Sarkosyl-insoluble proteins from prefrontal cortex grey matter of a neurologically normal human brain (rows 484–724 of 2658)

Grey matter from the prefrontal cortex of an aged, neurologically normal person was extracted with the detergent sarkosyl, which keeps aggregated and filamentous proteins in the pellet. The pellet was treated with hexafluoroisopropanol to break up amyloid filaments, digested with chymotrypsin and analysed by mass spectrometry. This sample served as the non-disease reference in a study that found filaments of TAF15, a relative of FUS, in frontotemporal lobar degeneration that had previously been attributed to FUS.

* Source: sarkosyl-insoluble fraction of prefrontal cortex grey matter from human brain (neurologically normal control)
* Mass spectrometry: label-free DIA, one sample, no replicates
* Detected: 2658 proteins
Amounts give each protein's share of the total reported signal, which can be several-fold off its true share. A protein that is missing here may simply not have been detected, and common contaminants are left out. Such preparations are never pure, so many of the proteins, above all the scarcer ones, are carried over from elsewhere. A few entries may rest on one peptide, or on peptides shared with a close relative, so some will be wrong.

| rank | symbol | abundance (%) | usual location |
| --- | --- | --- | --- |
| 484 | PIP4K2B | 0.026 | endoplasmic reticulum and cell membrane |
| 485 | DIRAS2 | 0.026 | cell membrane |
| 486 | KHDRBS1 | 0.026 | nucleus and cytoplasm |
| 487 | ZNF77 | 0.026 | nucleus |
| 488 | RPL29 | 0.026 | cytoplasm |
| 489 | ENO1 | 0.026 | cytoplasm and cell membrane |
| 490 | RPL24 | 0.026 | cytoplasm |
| 491 | HNRNPUL1 | 0.026 | nucleus |
| 492 | CA2 | 0.025 | cytoplasm and cell membrane |
| 493 | PHIP | 0.025 | nucleus |
| 494 | RPL8 | 0.025 | cytoplasm |
| 495 | GNB5 | 0.025 | membrane |
| 496 | IGSF9B | 0.025 | postsynaptic cell membrane and postsynaptic density |
| 497 | PRDX2 | 0.025 | cytoplasm |
| 498 | SLC8A2 | 0.025 | cell membrane and basolateral cell membrane |
| 499 | ALDOC | 0.025 |  |
| 500 | GANAB | 0.025 | endoplasmic reticulum and Golgi |
| 501 | MT-ND2 | 0.025 | mitochondrion |
| 502 | KPNA6 | 0.025 |  |
| 503 | CADPS | 0.025 | synapse and cytoplasmic vesicle |
| 504 | KIAA1217 | 0.025 | cytoplasm and cytoskeleton |
| 505 | KLHL22 | 0.025 | cytoplasm and cytosol |
| 506 | IDH3B | 0.025 | mitochondrion |
| 507 | NAGPA | 0.025 | Golgi |
| 508 | RBM4 | 0.025 | nucleus and nucleolus |
| 509 | PTPRS | 0.024 | cell membrane and cell projection |
| 510 | DNAJC8 | 0.024 | nucleus |
| 511 | TWF2 | 0.024 | cytoplasm and cytoskeleton |
| 512 | IGSF8 | 0.024 | cell membrane |
| 513 | WWC1 | 0.024 | cytoplasm and perinuclear region |
| 514 | CLTC | 0.024 | cytoplasmic vesicle membrane and membrane |
| 515 | PFN1 | 0.024 | cytoplasm and cytoskeleton |
| 516 | SLC25A4 | 0.024 | mitochondrion and membrane |
| 517 | CANT1 | 0.024 | endoplasmic reticulum and Golgi |
| 518 | SYNCRIP | 0.024 | cytoplasm and microsome |
| 519 | ABAT | 0.024 | mitochondrion |
| 520 | CYP51A1 | 0.024 | endoplasmic reticulum and microsome membrane |
| 521 | SEPTIN8 | 0.024 | cytoplasm and cytoskeleton |
| 522 | AP2A1 | 0.024 | cell membrane and membrane |
| 523 | BCLAF1 | 0.024 | cytoplasm and nucleus |
| 524 | KALRN | 0.024 | cytoplasm and cytoskeleton |
| 525 | GNAQ | 0.024 | cell membrane and Golgi |
| 526 | RPL35A | 0.023 | cytoplasm |
| 527 | COASY | 0.023 | cytoplasm and mitochondrion |
| 528 | ATP6V0A1 | 0.023 | cytoplasmic vesicle and clathrin-coated vesicle membrane |
| 529 | MAST3 | 0.023 | cytoplasm |
| 530 | RPA1 | 0.023 | nucleus and pml body |
| 531 | LDHA | 0.023 | cytoplasm |
| 532 | TOLLIP | 0.023 | cytoplasm and endosome |
| 533 | NDUFS2 | 0.023 | mitochondrion |
| 534 | SAR1A | 0.023 | endoplasmic reticulum and Golgi |
| 535 | CAVIN2 | 0.023 | cytoplasm and cytosol |
| 536 | TRIM3 | 0.023 | cytoplasm and early endosome |
| 537 | TACO1 | 0.023 | mitochondrion |
| 538 | RAPGEF2 | 0.023 | cytoplasm and perinuclear region |
| 539 | UNC13A | 0.023 | cytoplasm and cell membrane |
| 540 | TAF15 | 0.023 | nucleus and cytoplasm |
| 541 | CEP170B | 0.023 | cytoplasm and cytoskeleton |
| 542 | RAB39B | 0.023 | cell membrane and cytoplasmic vesicle membrane |
| 543 | TXN2 | 0.023 | mitochondrion |
| 544 | RPL13A | 0.023 | cytoplasm |
| 545 | DNM3 | 0.023 | cytoplasm and cytoskeleton |
| 546 | RPS7 | 0.023 | cytoplasm and cytoskeleton |
| 547 | SIRT5 | 0.023 | mitochondrion and cytoplasm |
| 548 | H2AC11/H2AX/H2AC21/… | 0.022 | nucleus and chromosome |
| 549 | YLPM1 | 0.022 | nucleus |
| 550 | PTK2B | 0.022 | cytoplasm and perinuclear region |
| 551 | ITPKA | 0.022 | cytoplasm and cytoskeleton |
| 552 | EPM2AIP1 | 0.022 | endoplasmic reticulum |
| 553 | ALDH18A1 | 0.022 | mitochondrion |
| 554 | SHANK1 | 0.022 | cytoplasm and postsynaptic density |
| 555 | UQCRC1 | 0.022 | mitochondrion |
| 556 | EIF2AK2 | 0.022 | cytoplasm and nucleus |
| 557 | CDC42 | 0.022 | cell membrane and cytoplasm |
| 558 | YKT6 | 0.022 | cytoplasm and cytosol |
| 559 | SUGT1 | 0.022 | cytoplasm and nucleus |
| 560 | MCF2L | 0.022 | cytoplasm and cell membrane |
| 561 | GFM2 | 0.022 | mitochondrion |
| 562 | PA2G4 | 0.022 | cytoplasm and nucleus |
| 563 | UBXN6 | 0.022 | cytoplasm and cytosol |
| 564 | SACM1L | 0.022 | endoplasmic reticulum and Golgi |
| 565 | AJM1 | 0.022 | apical cell membrane and cell projection |
| 566 | ACOT7 | 0.021 | cytoplasm and cytosol |
| 567 | MRPS26 | 0.021 | mitochondrion |
| 568 | GNAT3 | 0.021 | cytoplasm |
| 569 | PREPL | 0.021 | cytoplasm and cytosol |
| 570 | RAPH1 | 0.021 | cell membrane and cell projection |
| 571 | WDR91 | 0.021 | early endosome membrane and late endosome membrane |
| 572 | FGA | 0.021 | secreted |
| 573 | TSC2 | 0.021 | lysosome and cytoplasm |
| 574 | FYN | 0.021 | cytoplasm and nucleus |
| 575 | AKR1C2 | 0.021 | cytoplasm and cytosol |
| 576 | GARS1 | 0.021 | cytoplasm and cell projection |
| 577 | DDX17 | 0.021 | nucleus and nucleolus |
| 578 | NDUFAB1 | 0.021 | mitochondrion |
| 579 | RAB22A | 0.021 | endosome membrane and cell membrane |
| 580 | KIF3A | 0.021 | cytoplasm and cytoskeleton |
| 581 | RPL21 | 0.021 | cytoplasm and cytosol |
| 582 | PKM | 0.021 | cytoplasm and nucleus |
| 583 | SLC25A11 | 0.021 | mitochondrion |
| 584 | ACOT2/ACOT1 | 0.021 | mitochondrion |
| 585 | KRAS | 0.021 | cell membrane and endomembrane system |
| 586 | LLGL1 | 0.021 | early endosome membrane and Golgi |
| 587 | GVINP1 | 0.02 | cytoplasm and cytosol |
| 588 | TMEM11 | 0.02 | mitochondrion |
| 589 | DNAJB2 | 0.02 | cytoplasm and nucleus |
| 590 | STRAP | 0.02 | cytoplasm and nucleus |
| 591 | AGAP3 | 0.02 | cytoplasm |
| 592 | COX6B1 | 0.02 | mitochondrion |
| 593 | RHOA | 0.02 | cell membrane and cytoplasm |
| 594 | C6orf141 | 0.02 |  |
| 595 | PLEKHA1 | 0.02 | cytoplasm and cell membrane |
| 596 | DGKZ | 0.02 | nucleus and cytoplasm |
| 597 | CASKIN1 | 0.02 | cytoplasm |
| 598 | DARS1 | 0.02 | cytoplasm and cytosol |
| 599 | RBM12B | 0.02 |  |
| 600 | CS | 0.02 | mitochondrion |
| 601 | DLGAP2 | 0.02 | cell membrane and postsynaptic density |
| 602 | ATP6V1B2 | 0.02 | apical cell membrane and melanosome |
| 603 | RAB11FIP5 | 0.02 | cytoplasm and recycling endosome membrane |
| 604 | DHRS4 | 0.02 | peroxisome and nucleus |
| 605 | ALB | 0.02 | secreted |
| 606 | RBFOX2 | 0.02 | nucleus and cytoplasm |
| 607 | HBA1 | 0.02 |  |
| 608 | MRPS22 | 0.02 | mitochondrion |
| 609 | MADD | 0.02 | cell membrane and cytoplasm |
| 610 | ANXA6 | 0.02 | cytoplasm and melanosome |
| 611 | MTHFD1 | 0.02 | cytoplasm |
| 612 | CNDP2 | 0.02 | cytoplasm |
| 613 | UBE2O | 0.02 | cytoplasm and nucleus |
| 614 | RPL13 | 0.02 | cytoplasm |
| 615 | ATP5ME | 0.02 | mitochondrion |
| 616 | HECW1 | 0.02 | cytoplasm |
| 617 | RAB3B | 0.02 | cell membrane and Golgi |
| 618 | RAB18 | 0.02 | endoplasmic reticulum and Golgi |
| 619 | EMD | 0.02 | nucleus |
| 620 | SEC31A | 0.02 | cytoplasm and cytoplasmic vesicle |
| 621 | PNPT1 | 0.02 | cytoplasm and mitochondrion |
| 622 | CNTN1 | 0.019 | cell membrane |
| 623 | C2CD4C | 0.019 |  |
| 624 | PTBP1 | 0.019 | nucleus |
| 625 | G6PD | 0.019 | cytoplasm and cytosol |
| 626 | ACADVL | 0.019 | mitochondrion |
| 627 | GRIA2 | 0.019 | cell membrane and postsynaptic cell membrane |
| 628 | TARDBP | 0.019 | nucleus and cytoplasm |
| 629 | PCYOX1L | 0.019 | secreted |
| 630 | CARM1 | 0.019 | nucleus and cytoplasm |
| 631 | TRAPPC4 | 0.019 | postsynaptic cell membrane and Golgi |
| 632 | NDUFV1 | 0.019 | mitochondrion |
| 633 | LIN7A | 0.019 | cell membrane and basolateral cell membrane |
| 634 | H1-0 | 0.019 | nucleus and chromosome |
| 635 | SEC23A | 0.019 | cytoplasmic vesicle and copii-coated vesicle membrane |
| 636 | AP2B1 | 0.019 | cell membrane and membrane |
| 637 | SPATA17 | 0.019 | cytoplasm |
| 638 | RAB10 | 0.019 | cytoplasmic vesicle membrane and Golgi |
| 639 | EIF4A1 | 0.019 | cytoplasm and perinuclear region |
| 640 | RPS27/RPS27L | 0.019 | cytoplasm and nucleus |
| 641 | UQCR10 | 0.019 | mitochondrion |
| 642 | MAP2K2 | 0.019 | cytoplasm and membrane |
| 643 | ADD1 | 0.019 | cytoplasm and cytoskeleton |
| 644 | WDR82 | 0.019 | nucleus and chromosome |
| 645 | RPL7A | 0.019 | cytoplasm |
| 646 | SRSF3 | 0.019 | nucleus and cytoplasm |
| 647 | TBCB | 0.019 | cytoplasm and cytoskeleton |
| 648 | MOCOS | 0.019 |  |
| 649 | WDR13 | 0.019 | nucleus |
| 650 | BLVRB | 0.019 | cytoplasm |
| 651 | RPL7 | 0.019 | cytoplasm |
| 652 | ARF3/ARF1 | 0.019 | Golgi and cytoplasm |
| 653 | HNRNPL | 0.019 | nucleus and nucleoplasm |
| 654 | TANC2 | 0.019 | cell projection and dendritic spine |
| 655 | NDUFA12 | 0.019 | mitochondrion |
| 656 | PTPRN | 0.019 | membrane and cytoplasmic vesicle |
| 657 | KIF2A | 0.019 | cytoplasm and cytoskeleton |
| 658 | EPB41L2 | 0.019 | cytoplasm and cytoskeleton |
| 659 | PI4KA | 0.019 | cytoplasm and cell membrane |
| 660 | TTLL12 | 0.019 | cytoplasm and midbody |
| 661 | DDX55 | 0.019 | nucleus and nucleoplasm |
| 662 | MTHFD1L | 0.018 | mitochondrion |
| 663 | GNAI1 | 0.018 | nucleus and cytoplasm |
| 664 | AARS2 | 0.018 | mitochondrion |
| 665 | ARHGEF19 | 0.018 |  |
| 666 | UQCRQ | 0.018 | mitochondrion |
| 667 | TJP1 | 0.018 | cell membrane and cell junction |
| 668 | PPME1 | 0.018 |  |
| 669 | SSB | 0.018 | nucleus |
| 670 | SBF1 | 0.018 | cytoplasm and perinuclear region |
| 671 | SORBS1 | 0.018 | cell junction and adherens junction |
| 672 | ARPC4 | 0.018 | cytoplasm and cytoskeleton |
| 673 | H3Y1/H3Y2 | 0.018 | nucleus and chromosome |
| 674 | FUS | 0.018 | nucleus |
| 675 | NCDN | 0.018 | cytoplasm and cytosol |
| 676 | PPIL1 | 0.018 | nucleus |
| 677 | NTPCR | 0.018 |  |
| 678 | H1-4/H1-3/H1-2 | 0.018 | nucleus and chromosome |
| 679 | PURB | 0.018 | nucleus |
| 680 | TPRG1L | 0.018 | cytoplasmic vesicle and secretory vesicle |
| 681 | PAK5 | 0.018 | mitochondrion and cytoplasm |
| 682 | ATP1A3 | 0.018 | cell membrane |
| 683 | PRKAB1 | 0.018 |  |
| 684 | GRIN2B | 0.018 | cell membrane and postsynaptic cell membrane |
| 685 | UBA5 | 0.018 | cytoplasm and nucleus |
| 686 | TRAF3 | 0.018 | cytoplasm and endosome |
| 687 | ACLY | 0.018 | cytoplasm and cytosol |
| 688 | COPA | 0.018 | cytoplasm and Golgi |
| 689 | YARS2 | 0.018 | mitochondrion |
| 690 | NUDT19 | 0.018 | peroxisome |
| 691 | RPS15A | 0.018 | cytoplasm and nucleus |
| 692 | RPL27A | 0.018 | cytoplasm |
| 693 | ANKFY1 | 0.018 | cytoplasm and endosome membrane |
| 694 | FUBP1 | 0.018 | nucleus |
| 695 | ACSL3 | 0.018 | mitochondrion and peroxisome |
| 696 | SEPTIN9 | 0.018 | cytoplasm and cytoskeleton |
| 697 | TBC1D2 | 0.018 | cytoplasm and cytoplasmic vesicle |
| 698 | BAIAP2 | 0.018 | cytoplasm and membrane |
| 699 | RASAL2 | 0.018 |  |
| 700 | CYRIA | 0.018 | membrane |
| 701 | SUGP2 | 0.018 | nucleus |
| 702 | DNAJA3 | 0.018 | mitochondrion and cytoplasm |
| 703 | AGPS | 0.018 | peroxisome |
| 704 | G3BP2 | 0.017 | cytoplasm and stress granule |
| 705 | SCRN1 | 0.017 | cytoplasm |
| 706 | VPS16 | 0.017 | late endosome membrane and lysosome |
| 707 | RAB7A | 0.017 | cytoplasmic vesicle and phagosome membrane |
| 708 | DBT | 0.017 | mitochondrion |
| 709 | SPTBN4 | 0.017 | cytoplasm and cytoskeleton |
| 710 | NDUFS3 | 0.017 | mitochondrion |
| 711 | CHN1 | 0.017 |  |
| 712 | EHD3 | 0.017 | recycling endosome membrane and cell membrane |
| 713 | CMBL | 0.017 | cytoplasm and cytosol |
| 714 | PPFIA3 | 0.017 | cytoplasm and cytoplasmic vesicle |
| 715 | GIT1 | 0.017 | cytoplasm and synapse |
| 716 | OPTN | 0.017 | cytoplasm and perinuclear region |
| 717 | RPL19 | 0.017 | cytoplasm |
| 718 | PLRG1 | 0.017 | nucleus |
| 719 | TKT | 0.017 |  |
| 720 | TBC1D15 | 0.017 | cytoplasm |
| 721 | LYRM7 | 0.017 | mitochondrion |
| 722 | HDLBP | 0.017 | cytoplasm and nucleus |
| 723 | PREP | 0.017 | cytoplasm |
| 724 | PIP4K2C | 0.017 | endoplasmic reticulum and cytoplasm |